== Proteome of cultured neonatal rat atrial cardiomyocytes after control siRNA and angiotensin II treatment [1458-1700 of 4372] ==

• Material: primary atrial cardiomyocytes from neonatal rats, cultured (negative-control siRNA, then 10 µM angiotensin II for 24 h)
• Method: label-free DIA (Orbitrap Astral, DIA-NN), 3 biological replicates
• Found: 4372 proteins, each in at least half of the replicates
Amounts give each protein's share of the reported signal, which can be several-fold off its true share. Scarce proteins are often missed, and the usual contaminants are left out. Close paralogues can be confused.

• Kelch-like protein 41 (Klhl41); 85 ppm
• Isocitrate dehydrogenase [NADP] cytoplasmic (Idh1); 85 ppm
• Eukaryotic translation initiation factor 3 subunit J (Eif3j); 84 ppm
• Protein arginine N-methyltransferase 1 (Prmt1); 84 ppm
• Protein FAM98A (Fam98a); 84 ppm
• DNA polymerase delta interacting protein 3 (Poldip3); 84 ppm
• Very-long-chain 3-oxoacyl-CoA reductase (Hsd17b12); 84 ppm
• Multifunctional procollagen lysine hydroxylase and glycosyltransferase LH3 (Plod3); 84 ppm
• RNA-binding motif, single-stranded-interacting protein 1 (Rbms1); 84 ppm
• Tyrosine-protein phosphatase non-receptor type 1 (Ptpn1); 84 ppm
• Large ribosomal subunit protein uL11m (Mrpl11); 84 ppm
• Laminin subunit gamma 2 (Lamc2); 84 ppm
• FUN14 domain-containing protein 2 (Fundc2); 84 ppm
• Golgi SNAP receptor complex member 2 (Gosr2); 84 ppm
• formate--tetrahydrofolate ligase (Mthfd1l); 84 ppm
• Laminin subunit beta-2 (Lamb2); 84 ppm
• Catenin alpha 3 (Ctnna3); 84 ppm
• Disks large homolog 1 (Dlg1); 83 ppm
• ATP-dependent RNA helicase SUPV3L1, mitochondrial (Supv3l1); 83 ppm
• Mitochondrial ribosomal protein L39 (Mrpl39); 83 ppm
• ADP-ribosylation factor-like protein 1 (Arl1); 83 ppm
• 5'-3' exoribonuclease (Xrn2); 83 ppm
• Apoptosis inhibitor 5 (Api5); 83 ppm
• Anamorsin (Ciapin1); 83 ppm
• Ataxin 2-like (Atxn2l); 83 ppm
• Nucleoporin 214 (Nup214); 83 ppm
• Acyl-CoA synthetase family member 3 (Acsf3); 83 ppm
• Prostaglandin reductase 3 (Ptgr3); 83 ppm
• ATPase family gene 2 protein homolog B (Afg2b); 83 ppm
• Serine-threonine kinase receptor-associated protein (Strap); 83 ppm
• Ubiquitin-fold modifier 1 (Ufm1); 83 ppm
• RNA binding motif protein 25-like 1 (Rbm25l1); 83 ppm
• SWI/SNF-related matrix-associated actin-dependent regulator of chromatin subfamily B member 1 (Smarcb1); 83 ppm
• V-type proton ATPase subunit G (Atp6v1g1); 83 ppm
• Biphenyl hydrolase like (Bphl); 83 ppm
• Proteasome 26S subunit, non-ATPase 12 (Psmd12); 82 ppm
• Keratin, type I cytoskeletal 19 (Krt19); 82 ppm
• Acylglycerol kinase, mitochondrial (Agk); 82 ppm
• methenyltetrahydrofolate cyclohydrolase (Mthfd2); 82 ppm
• Nectin cell adhesion molecule 2 (Nectin2); 82 ppm
• Insulin-like growth factor 2 mRNA-binding protein 1 (Igf2bp1); 82 ppm
• Glutaredoxin-3 (Glrx3); 82 ppm
• Elastin microfibril interfacer 1 (Emilin1); 82 ppm
• Radixin (Rdx); 82 ppm
• Pre-mRNA-processing factor 6 (Prpf6); 82 ppm
• Twinfilin-1 (Twf1); 82 ppm
• Branched-chain alpha-ketoacid dehydrogenase kinase (Bckdk); 82 ppm
• Eukaryotic translation initiation factor 4 gamma 2 (Eif4g2); 82 ppm
• PNKD metallo-beta-lactamase domain containing (Pnkd); 82 ppm
• Pre-mRNA 3'-end-processing factor FIP1 (Fip1l1); 82 ppm
• E3 ubiquitin-protein ligase NEDD4 (Nedd4); 82 ppm
• Plasma alpha-L-fucosidase (Fuca2); 82 ppm
• LPS responsive beige-like anchor protein (Lrba); 81 ppm
• CB1 cannabinoid receptor-interacting protein 1 (Cnrip1); 81 ppm
• Unconventional myosin-Ib (Myo1b); 81 ppm
• Nipsnap homolog 3A (C. elegans) (Nipsnap3a); 81 ppm
• Vacuolar protein sorting-associated protein 35 (Vps35); 81 ppm
• Enhancer of mRNA-decapping protein 4 (Edc4); 81 ppm
• ADP-ribosylation factor-like protein 3 (Arl3); 81 ppm
• Trimeric intracellular cation channel type A (Tmem38a); 81 ppm
• Cystatin-B (Cstb); 81 ppm
• Phospholipase A2, membrane associated (Pla2g2a); 81 ppm
• Ribosomal protein L22 like 1 (Rpl22l1); 80 ppm
• Golgin subfamily A member 2 (Golga2); 80 ppm
• Eukaryotic translation initiation factor 3 subunit I (Eif3i); 80 ppm
• Anthrax toxin receptor (Antxr2); 80 ppm
• Integrin beta (Itgb5); 80 ppm
• Endoplasmic reticulum membrane protein complex subunit 7 (Emc7); 80 ppm
• Oligoribonuclease, mitochondrial (Rexo2); 80 ppm
• Calponin-3 (Cnn3); 80 ppm
• Patatin-like phospholipase domain containing 6 (Pnpla6); 80 ppm
• Arylsulfatase A (Arsa); 80 ppm
• CGG triplet repeat binding protein 1 (Cggbp1); 80 ppm
• Serine hydrolase-like 2 (Serhl2); 79 ppm
• Neurolysin, mitochondrial (Nln); 79 ppm
• Proteasome 26S subunit, non-ATPase 3 (Psmd3); 79 ppm
• 4a-hydroxytetrahydrobiopterin dehydratase (Pcbd2); 79 ppm
• L-2-hydroxyglutarate dehydrogenase, mitochondrial (L2hgdh); 79 ppm
• Integrin subunit alpha V (Itgav); 79 ppm
• Small ribosomal subunit protein uS10m (Mrps10); 79 ppm
• 26S proteasome non-ATPase regulatory subunit 13 (Psmd13); 79 ppm
• Wolframin ER transmembrane glycoprotein (Wfs1); 79 ppm
• Caveolin-1 (Cav1); 79 ppm
• Fatty acid synthase (Fasn); 78 ppm
• Enhancer of rudimentary homolog (Erh); 78 ppm
• A-kinase anchoring protein 9 (Akap9); 78 ppm
• Hydroxyacylglutathione hydrolase, mitochondrial (Hagh); 78 ppm
• Cysteine and glycine-rich protein 1 (Csrp1); 78 ppm
• Actin-related protein 2 (Actr2); 78 ppm
• Signal recognition particle receptor subunit beta (Srprb); 78 ppm
• DnaJ homolog subfamily B member 6 (Dnajb6); 78 ppm
• Transcription elongation regulator 1 (Tcerg1); 78 ppm
• IQ motif containing GTPase activating protein 1 (Iqgap1); 78 ppm
• 26S proteasome non-ATPase regulatory subunit 1 (Psmd1); 78 ppm
• Cytochrome c oxidase assembly factor 7 (Coa7); 78 ppm
• Protein O-glucosyltransferase 3 (Poglut3); 78 ppm
• Glutamyl-prolyl-tRNA synthetase 1 (Eprs1); 78 ppm
• RNA-binding protein 24 (Rbm24); 78 ppm
• Programmed cell death 5 (Pdcd5); 78 ppm
• Protein-serine/threonine kinase (Pdk3); 78 ppm
• Voltage-dependent calcium channel subunit alpha-2/delta-1 (Cacna2d1); 78 ppm
• Trimethyllysine dioxygenase, mitochondrial (Tmlhe); 77 ppm
• Galectin-9 (Lgals9); 77 ppm
• FLII, actin remodeling protein (Flii); 77 ppm
• Synaptojanin-2-binding protein (Synj2bp); 77 ppm
• Small ribosomal subunit protein mS25 (Mrps25); 77 ppm
• Vesicle-associated membrane protein 8 (Vamp8); 77 ppm
• Iron-sulfur clusters transporter ABCB7, mitochondrial (Abcb7); 77 ppm
• Large proline-rich protein BAG6 (Bag6); 77 ppm
• PDZ and LIM domain protein 7 (Pdlim7); 77 ppm
• Host cell factor 1 (Hcfc1); 77 ppm
• Nuclear factor 1 (Nfib); 77 ppm
• CDK5 regulatory subunit-associated protein 2 (Cdk5rap2); 77 ppm
• Dystrobrevin (Dtna); 77 ppm
• Cytochrome c oxidase assembly factor 6 (Coa6); 77 ppm
• ADP-ribose glycohydrolase MACROD1 (Macrod1); 76 ppm
• Tumor protein D54 (Tpd52l2); 76 ppm
• RAB11 family interacting protein 5 (Rab11fip5); 76 ppm
• Endoplasmic reticulum aminopeptidase 1 (Erap1); 76 ppm
• Large ribosomal subunit protein uL15m (Mrpl15); 76 ppm
• Serine/threonine/tyrosine interacting like 2 (Styxl2); 76 ppm
• Heterogeneous nuclear ribonucleoprotein L-like (Hnrnpll); 76 ppm
• Methionine--tRNA ligase, cytoplasmic (Mars1); 76 ppm
• Lactamase, beta (Lactb); 76 ppm
• Myb-binding protein 1A (Mybbp1a); 76 ppm
• ATP synthase mitochondrial F1 complex assembly factor 1 (Atpaf1); 76 ppm
• Acidic leucine-rich nuclear phosphoprotein 32 family member E (Anp32e); 76 ppm
• Calpastatin (Cast); 76 ppm
• Arsenite-resistance protein 2 (Srrt); 76 ppm
• Hepatocyte growth factor-regulated tyrosine kinase substrate (Hgs); 76 ppm
• Plasminogen activator inhibitor 2 type A (Serpinb2); 76 ppm
• cAMP-dependent protein kinase type II-beta regulatory subunit (Prkar2b); 76 ppm
• RNA transcription, translation and transport factor protein (Rtraf); 76 ppm
• Calcium homeostasis endoplasmic reticulum protein (Cherp); 76 ppm
• Coiled-coil domain-containing protein 141 (Ccdc141); 76 ppm
• Proteasome subunit beta type-5 (Psmb5); 75 ppm
• Heat shock protein family B (small) member 7 (Hspb7); 75 ppm
• Bcl2-like 13 (Bcl2l13); 75 ppm
• Thioredoxin-related transmembrane protein 2 (Tmx2); 75 ppm
• Nucleosome assembly protein 1-like 1 (Nap1l1); 75 ppm
• 6-phosphogluconate dehydrogenase, decarboxylating (Pgd); 75 ppm
• La ribonucleoprotein 4 (Larp4); 75 ppm
• von Willebrand factor A domain-containing protein 5A (Vwa5a); 75 ppm
• Amino acid transporter heavy chain SLC3A2 (Slc3a2); 75 ppm
• Coronin-6 (Coro6); 75 ppm
• Chromatin target of PRMT1-like 1 (Chtopl1); 75 ppm
• Pre-mRNA-splicing factor SPF27 (Bcas2); 75 ppm
• Transcription factor BTF3 (Btf3); 75 ppm
• Nuclear transport factor 2 (Nutf2); 75 ppm
• Transmembrane protein 33 (Tmem33); 75 ppm
• Protein disulfide isomerase Creld1 (Creld1); 75 ppm
• Plasminogen receptor (KT) (Plgrkt); 75 ppm
• Predicted gene, 56451 (Gm56451); 75 ppm
• Emerin (Emd); 75 ppm
• Small ribosomal subunit protein mS40 (Mrps18b); 75 ppm
• Sarcospan (Sspn); 75 ppm
• Translocation protein SEC62 (Sec62); 75 ppm
• Hsp90 co-chaperone Cdc37 (Cdc37); 75 ppm
• Starch-binding domain-containing protein 1 (Stbd1); 74 ppm
• DnaJ heat shock protein family (Hsp40) member B4 (Dnajb4); 74 ppm
• Mitochondrial ribosomal protein L48 (Mrpl48); 74 ppm
• BAG cochaperone 3 (Bag3); 74 ppm
• RNA binding protein fox-1 homolog 2 (Rbfox2); 74 ppm
• Hexokinase-2 (Hk2); 74 ppm
• Glutathione peroxidase (Gpx7); 74 ppm
• Aspartate aminotransferase, cytoplasmic (Got1); 74 ppm
• DNA repair nuclease/redox regulator APEX1 (Apex1); 74 ppm
• Glutamine--tRNA ligase (Qars1); 74 ppm
• Procollagen-lysine,2-oxoglutarate 5-dioxygenase 1 (Plod1); 74 ppm
• Cell cycle control protein 50A (Tmem30a); 74 ppm
• Protein kinase C and casein kinase substrate in neurons 3 (Pacsin3); 74 ppm
• CCN family member 2 (Ccn2); 74 ppm
• Glypican 4 (Gpc4); 74 ppm
• Prefoldin subunit 6 (Pfdn6); 74 ppm
• Guanine nucleotide-binding protein G(i) subunit alpha-3 (Gnai3); 74 ppm
• Intersectin 2 (Itsn2); 74 ppm
• UTP--glucose-1-phosphate uridylyltransferase (Ugp2); 73 ppm
• Vesicle-fusing ATPase (Nsf); 73 ppm
• Protein transport protein Sec61 subunit beta (Sec61b); 73 ppm
• Serine/threonine-protein kinase N2 (Pkn2); 73 ppm
• Uncharacterized protein C6orf136 homolog (CF136_RAT); 73 ppm
• Ferritin light chain 1 (Ftl1); 73 ppm
• Programmed cell death 6-interacting protein (Pdcd6ip); 73 ppm
• Ras-related protein Rap-1b (Rap1b); 73 ppm
• Tubulin beta chain (Tubb6); 73 ppm
• U4/U6.U5 tri-snRNP-associated protein 1 (Sart1); 73 ppm
• Spliceosome-associated protein CWC15 homolog (Cwc15); 73 ppm
• Nuclear pore complex protein Nup88 (Nup88); 73 ppm
• Dickkopf WNT signaling pathway inhibitor 3 (Dkk3); 73 ppm
• Heat shock protein beta-3 (Hspb3); 73 ppm
• Sideroflexin-3 (Sfxn3); 73 ppm
• Interferon gamma induced GTPase (Igtp); 73 ppm
• Serum paraoxonase/arylesterase 2 (Pon2); 73 ppm
• Casein kinase II subunit alpha (Csnk2a1); 72 ppm
• Mitochondrial ribosomal protein L27 (Mrpl27); 72 ppm
• Serine/threonine-protein phosphatase PP1-gamma catalytic subunit (Ppp1cc); 72 ppm
• Leucine-rich repeat flightless-interacting protein 2 (Lrrfip2); 72 ppm
• Iron-sulfur cluster assembly 1 homolog, mitochondrial (Isca1); 72 ppm
• Prefoldin subunit 1 (Pfdn1); 72 ppm
• YLP motif-containing protein 1 (Ylpm1); 72 ppm
• Protein PRRC1 (Prrc1); 72 ppm
• Band 4.1-like protein 1 (Epb41l1); 72 ppm
• GDP-fucose protein O-fucosyltransferase 2 (Pofut2); 72 ppm
• Small ribosomal subunit protein uS15m (Mrps15); 72 ppm
• Similar to human chromosome 1 open reading frame 198 (C19h1orf198); 72 ppm
• Mitochondrial intermediate peptidase (Mipep); 72 ppm
• Cold shock domain-containing protein E1 (Csde1); 72 ppm
• Nidogen 1 (Nid1); 72 ppm
• Erlin-2 (Erlin2); 72 ppm
• Macrophage-capping protein (Capg); 72 ppm
• RNA-binding protein 3 (Rbm3); 72 ppm
• Alpha-soluble NSF attachment protein (Napa); 72 ppm
• Phosphatidylinositol-3-phosphatase SAC1 (Sacm1l); 72 ppm
• Bromodomain adjacent to zinc finger domain, 1B (Baz1b); 72 ppm
• SWI/SNF-related matrix-associated actin-dependent regulator of chromatin subfamily E member 1 (Smarce1); 72 ppm
• Regulator of microtubule dynamics protein 1 (Rmdn1); 72 ppm
• S-formylglutathione hydrolase (Esd); 72 ppm
• Alpha-galactosidase (Gla); 72 ppm
• Transmembrane emp24 domain-containing protein 2 (Tmed2); 72 ppm
• Nuclear pore complex protein Nup93 (Nup93); 72 ppm
• High mobility group nucleosome-binding domain-containing protein 5 (Hmgn5); 71 ppm
• CDK5 regulatory subunit-associated protein 3 (Cdk5rap3); 71 ppm
• Prenylcysteine oxidase 1 (Pcyox1); 71 ppm
• Aminopeptidase (Npepps); 71 ppm
• CDGSH iron-sulfur domain-containing protein 2 (Cisd2); 71 ppm
• Coatomer subunit epsilon (Cope); 71 ppm
• Valine--tRNA ligase (Vars1); 71 ppm
• Glycogen [starch] synthase, muscle (Gys1); 71 ppm
• DNA topoisomerase 2 (Top2b); 71 ppm
• Stromal cell-derived factor 2-like 1 (Sdf2l1); 71 ppm
• RNA binding motif protein 4B (Rbm14); 71 ppm
• Transmembrane protein 160 (Tmem160); 71 ppm
• Inosine-5'-monophosphate dehydrogenase 2 (Impdh2); 71 ppm
• Asparagine--tRNA ligase, cytoplasmic (Nars1); 71 ppm
• GDP-L-fucose synthase (Gfus); 71 ppm
• Gamma-enolase (Eno2); 71 ppm
• Nurim (Nrm); 71 ppm
• Microtubule-actin cross-linking factor 1 (Macf1); 71 ppm
• Mitochondrial chaperone BCS1 (Bcs1l); 71 ppm
• RNA-binding protein 10 (Rbm10); 70 ppm
• Spermidine synthase (Srm); 70 ppm
• Eukaryotic translation initiation factor 3 subunit E (Eif3e); 70 ppm
• Metastasis-associated protein MTA1 (Mta1); 70 ppm